Title: B4DHM5 – Phosphoglycerate kinase, Homo sapiens

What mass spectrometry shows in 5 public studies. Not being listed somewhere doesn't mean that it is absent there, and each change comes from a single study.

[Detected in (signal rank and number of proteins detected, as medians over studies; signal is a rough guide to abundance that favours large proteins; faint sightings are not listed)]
- prostate tumor orthograft (Homo sapiens with Mus musculus) [no. 1000 of 3100 (1 study)]
- T2 cells [no. 1600 of 4700 (1 study)]
- GAMG cells [no. 2300 of 7400 (1 study)]
- U-87 MG cells [no. 3100 of 7400 (1 study)]
- PC-3 cells [no. 3600 of 7500 (2 studies, 3200 to 4100)]
- HaCaT cells [no. 4200 of 8400 (1 study)]
- A549 cells [no. 4700 of 8200 (1 study)]

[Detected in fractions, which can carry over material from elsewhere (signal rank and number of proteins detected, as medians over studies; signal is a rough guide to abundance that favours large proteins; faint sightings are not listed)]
- brain microvascular endothelial cells, culture medium [no. 470 of 1700 (1 study)]